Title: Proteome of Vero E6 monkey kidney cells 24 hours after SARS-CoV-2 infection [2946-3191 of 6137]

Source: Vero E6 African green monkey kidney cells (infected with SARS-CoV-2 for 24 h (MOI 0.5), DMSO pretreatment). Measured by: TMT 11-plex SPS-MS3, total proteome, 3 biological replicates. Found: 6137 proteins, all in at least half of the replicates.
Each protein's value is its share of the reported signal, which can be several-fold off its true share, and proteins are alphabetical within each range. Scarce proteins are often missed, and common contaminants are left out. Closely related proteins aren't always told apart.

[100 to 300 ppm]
A0A0D9QUX4 (Protein kinase domain-containing protein); A0A0D9QXD6 (RAB, member of RAS oncogene family like 2B); A0A0D9R302 (Protein kinase domain-containing protein); A0A0D9R5P2 (Large ribosomal subunit protein mL49); A0A0D9R843 (Tim44 domain-containing protein); A0A0D9RBR0 (Large ribosomal subunit protein uL23m); A0A0D9RC37 (Ribulose-phosphate 3-epimerase); A0A0D9RE60 (CAP-ZIP_m domain-containing protein).
A0A0D9RI07 (Annexin); A0A0D9RIF5 (Guanine nucleotide-binding protein subunit gamma); A0A0D9RN27 (Aldo_ket_red domain-containing protein); A0A0D9RWH4 (Mitotic spindle organizing protein 2B); A0A0D9RYP5 (CCZ1/INTU/HSP4 first Longin domain-containing protein); A0A0D9RZG0 (RNA polymerase I and III subunit D); A0A0D9S0A1 (S-adenosyl-L-methionine-dependent tRNA 4-demethylwyosine synthase TYW1); A0A0D9S0F4 (RING-type domain-containing protein).
A0A0D9SBT3 (Uncharacterized protein); ABCF3 (ATP binding cassette subfamily F member 3) [A0A0D9RM90]; ABHD16A (Abhydrolase domain containing 16A) [A0A0D9R8E3]; ABLIM1 (Actin binding LIM protein 1) [A0A0D9QXX9]; ACOT7 (Acyl-CoA thioesterase 7) [A0A0D9S8S8]; ACSF3 (Acyl-CoA synthetase family member 3) [A0A0D9S2T2]; ALAS1 (5-aminolevulinate synthase) [A0A0D9RN08]; ALDH16A1 (Aldehyde dehydrogenase family 16 member A1) [A0A0D9S3R2].
ANKRD39 (Ankyrin repeat domain 39) [A0A0D9RXI8]; APEH (Acylaminoacyl-peptide hydrolase) [A0A0D9RR27]; APOE (Apolipoprotein E) [A0A0D9S1R0]; AQP1 (Aquaporin-1) [A0A0D9RQJ5]; ARF4 (ADP ribosylation factor 4) [A0A0D9RIL8]; ARHGAP18 (Rho GTPase activating protein 18) [A0A0D9RVJ0]; ARHGAP6 (Rho GTPase activating protein 6) [A0A0D9RRS4]; ARHGEF5 (Rho guanine nucleotide exchange factor 5) [A0A0D9R437].
ARID1B (AT-rich interaction domain 1B) [A0A0D9RLB0]; ATP5F1D (ATP synthase F1 subunit delta) [A0A0D9RIK3]; ATP6V1G1 (V-type proton ATPase subunit G) [A0A0D9RKJ3]; ATP9B (Phospholipid-transporting ATPase) [A0A0D9S072]; BABAM2 (BRISC and BRCA1 A complex member 2) [A0A0D9RD11]; BAG5 (BCL2 associated athanogene 5) [A0A0D9RCE5]; BAX (BCL2 associated X, apoptosis regulator) [A0A0D9S330]; BCKDHA (2-oxoisovalerate dehydrogenase subunit alpha) [A0A0D9S0Z0].
BCL10 (BCL10 immune signaling adaptor) [A0A0D9S6V4]; BET1 (Bet1 golgi vesicular membrane trafficking protein) [A0A0D9RJZ4]; BLVRB (Biliverdin reductase B) [A0A0D9QUQ4]; BRCC3 (MPN domain-containing protein) [A0A0D9R2H7]; BRD3 (Bromodomain containing 3) [A0A0D9RSS2]; BRD4 (Bromodomain containing 4) [A0A0D9R1C4]; C8orf37 (Chromosome 8 open reading frame 37) [A0A0D9RJ69]; CASC3 (CASC3 exon junction complex subunit) [A0A0D9S331].
CCDC134 (Coiled-coil domain containing 134) [A0A0D9R0B2]; CCDC9 (Coiled-coil domain containing 9) [A0A0D9S2H6]; CCNH (Cyclin H) [A0A0D9RQK7]; CD59 (UPAR/Ly6 domain-containing protein) [A0A0D9QZ73]; CDC42EP1 (CDC42 effector protein 1) [A0A0D9R4U4]; CDHR2 (Cadherin related family member 2) [A0A0D9RA47]; CEMIP2 (Cell migration inducing hyaluronidase 2) [A0A0D9R7H2]; CIRBP (Cold inducible RNA binding protein) [A0A0D9RIJ2].
CLP1 (Polyribonucleotide 5'-hydroxyl-kinase Clp1) [A0A0D9R107]; CNN3 (Calponin 3) [A0A0D9S6P9]; CNPY4 (Canopy FGF signaling regulator 4) [A0A0D9RZ34]; CRLF3 (Cytokine receptor like factor 3) [A0A0D9R2L0]; CYFIP2 (Cytoplasmic FMR1-interacting protein) [A0A0D9RE47]; D2HGDH (D-2-hydroxyglutarate dehydrogenase) [A0A0D9R0C0]; DAPK3 (Death associated protein kinase 3) [A0A0D9REQ5]; DBT (Dihydrolipoamide acetyltransferase component of pyruvate dehydrogenase complex) [A0A0D9S6M9].
DDOST (Dolichyl-diphosphooligosaccharide--protein glycosyltransferase 48 kDa subunit) [A0A0D9S8C1]; DDX28 (DEAD-box helicase 28) [A0A0D9SAX2]; DENND4C (DENN domain containing 4C) [A0A0D9RAJ9]; DHCR7 (7-dehydrocholesterol reductase) [A0A0D9RAM9]; DHRS11 (Dehydrogenase/reductase 11) [A0A0D9R161]; DIMT1 (rRNA adenine N(6)-methyltransferase) [A0A0D9RTZ2]; DMAP1 (DNA methyltransferase 1 associated protein 1) [A0A0D9S7H8]; DNAJC19 (DnaJ heat shock protein family (Hsp40) member C19) [A0A0D9RL68].
DNPEP (Aspartyl aminopeptidase) [A0A0D9R6T9]; DOCK1 (Dedicator of cytokinesis 1) [A0A0D9QWR5]; DSG2 (Desmoglein 2) [A0A0D9RZ41]; EHBP1L1 (EH domain binding protein 1 like 1) [A0A0D9R681]; EIF2D (Eukaryotic translation initiation factor 2D) [A0A0D9RR06]; EIF4EBP2 (Eukaryotic translation initiation factor 4E binding protein 2) [A0A0D9R7G4]; ENG (Endoglin) [A0A0D9RN07]; EPB41L5 (Erythrocyte membrane protein band 4.1 like 5) [A0A0D9RVR2].
EXOC6 (Exocyst complex component) [A0A0D9R2I1]; EXOSC1 (Exosome component 1) [A0A0D9R0N6]; FAM162A (Family with sequence similarity 162 member A) [A0A0D9R4W7]; FAM169A (Family with sequence similarity 169 member A) [A0A0D9RSD5]; FARP2 (FERM, ARH/RhoGEF and pleckstrin domain protein 2) [A0A0D9R0D7]; FGFR1OP (FGFR1 oncogene partner) [A0A0D9RI78]; FIGNL1 (Fidgetin like 1) [A0A0D9SE05]; FMR1 (Fragile X mental retardation 1) [A0A0D9R4K7].
FNDC3B (Fibronectin type III domain containing 3B) [A0A0D9RK34]; FOXP1 (Fork-head domain-containing protein) [A0A0D9RGN9]; GABARAPL2 (GABA type A receptor associated protein like 2) [A0A0D9QUK5]; GALNT1 (Polypeptide N-acetylgalactosaminyltransferase) [A0A0D9RZ91]; GDAP1 (Ganglioside induced differentiation associated protein 1) [A0A0D9RM17]; GFM2 (Ribosome-releasing factor 2, mitochondrial) [A0A0D9RSG1]; GGA1 (Golgi associated, gamma adaptin ear containing, ARF binding protein 1) [A0A0D9R4S7]; GGA3 (Golgi associated, gamma adaptin ear containing, ARF binding protein 3) [A0A0D9QXG3].
GGCT (Gamma-glutamylcyclotransferase) [A0A0D9RPV7]; GINS4 (DNA replication complex GINS protein SLD5) [A0A0D9RRF4]; GLE1 (GLE1 RNA export mediator) [A0A0D9RP24]; GPATCH1 (G-patch domain containing 1) [A0A0D9QXF1]; GPATCH8 (G-patch domain containing 8) [A0A0D9S0S4]; GSTM5 (Glutathione S-transferase mu 5) [A0A0D9S6I3]; GYG1 (Glycogenin 1) [A0A0D9RGA1]; HACL1 (2-hydroxyacyl-CoA lyase 1) [A0A0D9RCM7].
HIP1 (Huntingtin interacting protein 1) [A0A0D9RZY4]; HMBS (Hydroxymethylbilane synthase) [A0A0D9S3R9]; HMGN3 (High mobility group nucleosomal binding domain 3) [A0A0D9RXX1]; HNRNPLL (Heterogeneous nuclear ribonucleoprotein L like) [A0A0D9RIL5]; HSPB8 (Heat shock protein family B (small) member 8) [A0A0D9S4F0]; IQGAP3 (IQ motif containing GTPase activating protein 3) [A0A0D9S4V1]; IVNS1ABP (Influenza virus NS1A binding protein) [A0A0D9RKE3]; KDSR (3-ketodihydrosphingosine reductase) [A0A0D9S019].
KIAA1143 (KIAA1143) [A0A0D9RVL2]; KIF21A (Kinesin family member 21A) [A0A0D9R4N9]; KNOP1 (Lysine rich nucleolar protein 1) [A0A0D9R5X3]; L3HYPDH (Trans-L-3-hydroxyproline dehydratase) [A0A0D9RPB4]; LLGL1 (LLGL scribble cell polarity complex component 1) [A0A0D9R738]; LLPH (LLP homolog, long-term synaptic facilitation factor) [A0A0D9QWJ6]; LRRC57 (Leucine-rich repeat-containing protein 57) [A0A0D9R8Y9]; LSG1 (Large 60S subunit nuclear export GTPase 1) [A0A0D9R8W0].
LTV1 (LTV1 ribosome biogenesis factor) [A0A0D9RWZ5]; MARK1 (Non-specific serine/threonine protein kinase) [A0A0D9RTJ5]; MASTL (Microtubule associated serine/threonine kinase like) [A0A0D9RHA2]; MCU (Mitochondrial calcium uniporter) [A0A0D9R8B5]; MIA3 (MIA SH3 domain ER export factor 3) [A0A0D9RTM9]; MICOS13 (MICOS complex subunit MIC13) [A0A0D9RC33]; MICU1 (Mitochondrial calcium uptake 1) [A0A0D9R895]; MLYCD (Malonyl-CoA decarboxylase) [A0A0D9S1B6].
MNAT1 (CDK-activating kinase assembly factor MAT1) [A0A0D9RNW3]; MOCS2 (Molybdopterin synthase catalytic subunit) [A0A0D9RVQ6]; MPP6 (Membrane palmitoylated protein 6) [A0A0D9RNQ6]; MRPL41 (Mitochondrial ribosomal protein L41) [A0A0D9SE84]; MRPL55 (Mitochondrial ribosomal protein L55) [A0A0D9RV95]; MRPS11 (Mitochondrial ribosomal protein S11) [A0A0D9RX97]; MRPS31 (Mitochondrial ribosomal protein S31) [A0A0D9RZ23]; MRRF (Mitochondrial ribosome recycling factor) [A0A0D9RLQ3].
MTA3 (Metastasis associated 1 family member 3) [A0A0D9RJN1]; MTIF3 (Mitochondrial translational initiation factor 3) [A0A0D9RZG2]; MVB12A (Multivesicular body subunit 12A) [A0A0D9QZX0]; NCAPG (Non-SMC condensin I complex subunit G) [A0A0D9RVD8]; NCOA5 (Nuclear receptor coactivator 5) [A0A0D9RQH5]; NDUFA8 (NADH dehydrogenase [ubiquinone] 1 alpha subcomplex subunit 8) [A0A0D9RLK9]; NDUFA9 (NADH:ubiquinone oxidoreductase subunit A9) [A0A0D9RF27]; NDUFAF2 (NADH:ubiquinone oxidoreductase complex assembly factor 2) [A0A0D9RU25].
NDUFS4 (NADH:ubiquinone oxidoreductase subunit S4) [A0A0D9RVP6]; NEK6 (NIMA related kinase 6) [A0A0D9RM51]; NELFE (Negative elongation factor complex member E) [A0A0D9R9C5]; NFU1 (NFU1 iron-sulfur cluster scaffold) [A0A0D9RR59]; NHEJ1 (Non-homologous end joining factor 1) [A0A0D9R7M3]; NOL11 (Nucleolar protein 11) [A0A0D9QVY7]; NPEPL1 (Aminopeptidase like 1) [A0A0D9RSR7]; NT5C3B (5'-nucleotidase) [A0A0D9S2C0].
NUP58 (Nucleoporin 58) [A0A0D9RZI0]; OCLN (Occludin) [A0A0D9RT63]; OSBPL11 (Oxysterol-binding protein) [A0A0D9R6M0]; OTUD7B (OTU deubiquitinase 7B) [A0A0D9RZU0]; PDLIM1 (PDZ and LIM domain 1) [A0A0D9R1H6]; PGM3 (Phosphoacetylglucosamine mutase) [A0A0D9RXT3]; PI4K2A (Phosphatidylinositol 4-kinase type 2 alpha) [A0A0D9R0L1]; PIGS (Phosphatidylinositol glycan anchor biosynthesis class S) [A0A0D9R4I7].
PLEKHA5 (Pleckstrin homology domain containing A5) [A0A0D9R6X0]; PLOD2 (Procollagen-lysine,2-oxoglutarate 5-dioxygenase 2) [A0A0D9RG30]; PLP2 (Proteolipid protein 2) [A0A0D9RKB9]; POLE3 (DNA polymerase epsilon 3, accessory subunit) [A0A0D9RJ77]; POLR1E (RNA polymerase I subunit E) [A0A0D9REG3]; POMP (Proteasome maturation protein) [A0A0D9RZE7]; PPFIA1 (PTPRF interacting protein alpha 1) [A0A0D9RAF8]; PPIC (Peptidyl-prolyl cis-trans isomerase) [A0A0D9RQ45].
PRPF4B (Pre-mRNA processing factor 4B) [A0A0D9R4K3]; PSMB8 (Proteasome subunit beta) [A0A0D9RAL8]; PSPC1 (Paraspeckle component 1) [A0A0D9RZS5]; PTCD1 (PPR_long domain-containing protein) [A0A0D9RYX8]; PTPN14 (Tyrosine-protein phosphatase non-receptor type) [A0A0D9RSP2]; PURA (Purine rich element binding protein A) [A0A0D9S9H0]; PWP1 (PWP1 homolog, endonuclein) [A0A0D9S2Q1]; PWP2 (Periodic tryptophan protein 2 homolog) [A0A0D9R6C5].
QRSL1 (Glutamyl-tRNA(Gln) amidotransferase subunit A, mitochondrial) [A0A0D9RQS1]; QSER1 (Glutamine and serine rich 1) [A0A0D9QYZ5]; RAB6A (RAB6A, member RAS oncogene family) [A0A0D9QVN1]; RALBP1 (RalA binding protein 1) [A0A0D9RY97]; RAP2B (RAP2B, member of RAS oncogene family) [A0A0D9SC27]; RBSN (Rabenosyn, RAB effector) [A0A0D9R9Z3]; RCN2 (Reticulocalbin 2) [A0A0D9RQD5]; RHOT2 (Mitochondrial Rho GTPase) [A0A0D9RIU9].
RIC8A (RIC8 guanine nucleotide exchange factor A) [A0A0D9RFX6]; RMC1 (Regulator of MON1-CCZ1) [A0A0D9RYL8]; RNF214 (Ring finger protein 214) [A0A0D9S3B9]; SAP30 (Sin3A associated protein 30) [A0A0D9S253]; SBF1 (SET binding factor 1) [A0A0D9QXV2]; SCRN3 (Secernin 3) [A0A0D9RQ17]; SERPINI1 (Serpin family I member 1) [A0A0D9RJA0]; SETD1A (SET domain containing 1A, histone lysine methyltransferase) [A0A0D9R0E6].
SH2D4A (SH2 domain containing 4A) [A0A0D9RVY5]; SLC38A10 (Solute carrier family 38 member 10) [A0A0D9S4G4]; SLC39A14 (Solute carrier family 39 member 14) [A0A0D9RV94]; SMG8 (SMG8 nonsense mediated mRNA decay factor) [A0A0D9R0M3]; SNF8 (Vacuolar-sorting protein SNF8) [A0A0D9S3W1]; SNX1 (Sorting nexin 1) [A0A0D9RJ47]; SPATS2L (Spermatogenesis associated serine rich 2 like) [A0A0D9RFZ5]; SRI (Sorcin) [A0A0D9RJ41].
SSNA1 (SS nuclear autoantigen 1) [A0A0D9RVE7]; STRBP (Spermatid perinuclear RNA binding protein) [A0A0D9RLX5]; STRIP1 (Striatin interacting protein 1) [A0A0D9S6H8]; STT3B (STT3 oligosaccharyltransferase complex catalytic subunit B) [A0A0D9RB92]; SUGP1 (SURP and G-patch domain containing 1) [A0A0D9QYL8]; SYVN1 (Synoviolin 1) [A0A0D9R5Q5]; TBC1D15 (TBC1 domain family member 15) [A0A0D9QVP6]; TBCD (Tubulin folding cofactor D) [A0A0D9S509].
TCIRG1 (V-type proton ATPase subunit a) [A0A0D9R901]; TCTEX1D2 (Tctex1 domain containing 2) [A0A0D9R8A9]; TERF2IP (TERF2 interacting protein) [A0A0D9QUI5]; TEX10 (Testis expressed 10) [A0A0D9RFH4]; TIMM10 (Translocase of inner mitochondrial membrane 10) [A0A0D9R0Z2]; TIMM8A (Translocase of inner mitochondrial membrane 8A) [A0A0D9RBY1]; TNS3 (Tensin 3) [A0A0D9RTC1]; TRA2A (Transformer 2 alpha homolog) [A0A0D9RNK1].
TRMT1 (tRNA (guanine(26)-N(2))-dimethyltransferase) [A0A0D9R2E8]; TRMT1L (tRNA methyltransferase 1 like) [A0A0D9RKB5]; TRMT6 (tRNA (adenine(58)-N(1))-methyltransferase non-catalytic subunit TRM6) [A0A0D9RLX9]; TSNAX (Translin associated factor X) [A0A0D9RD23]; TSPAN9 (Tetraspanin) [A0A0D9RFQ2]; TTC39C (Tetratricopeptide repeat domain 39C) [A0A0D9RYW4]; TTC9C (Tetratricopeptide repeat domain 9C) [A0A0D9R306]; TTLL2 (Tubulin tyrosine ligase like 2) [A0A0D9RI12].
TUBGCP3 (Gamma-tubulin complex component) [A0A0D9RY00]; TXLNA (Taxilin alpha) [A0A0D9S7X8]; TXLNG (Taxilin gamma) [A0A0D9RQM7]; TXNRD2 (Thioredoxin reductase 2) [A0A0D9RHN5]; UBA5 (Ubiquitin like modifier activating enzyme 5) [A0A0D9RDX8]; UBR7 (UBR-type domain-containing protein) [A0A0D9RFM9]; UCK2 (Uridine-cytidine kinase) [A0A0D9REF3]; UHRF1BP1 (UHRF1 binding protein 1) [A0A0D9RBT5].
UQCRB (Cytochrome b-c1 complex subunit 7) [A0A0D9RJ49]; USP10 (Ubiquitin carboxyl-terminal hydrolase) [A0A0D9S1Y8]; USP39 (Ubiquitin specific peptidase 39) [A0A0D9RUJ5]; USP47 (Ubiquitin specific peptidase 47) [A0A0D9QX69]; VKORC1 (Vitamin K epoxide reductase complex subunit 1) [A0A0D9R0A8]; VMP1 (Vacuole membrane protein 1) [A0A0D9R0P9]; VPS33B (Vacuolar protein sorting-associated protein 33B) [A0A0D9RWZ0]; VPS35L (VPS35 endosomal protein sorting factor like) [A0A0D9R5Z0].
VPS37B (VPS37B subunit of ESCRT-I) [A0A0D9S513]; WASL (WASP like actin nucleation promoting factor) [A0A0D9RD10]; XRCC4 (X-ray repair cross complementing 4) [A0A0D9RQX7]; XRN1 (5'-3' exoribonuclease 1) [A0A0D9RFT3]; YARS2 (Tyrosine--tRNA ligase) [A0A0D9R4U7]; YME1L1 (YME1 like 1 ATPase) [A0A0D9RHA7].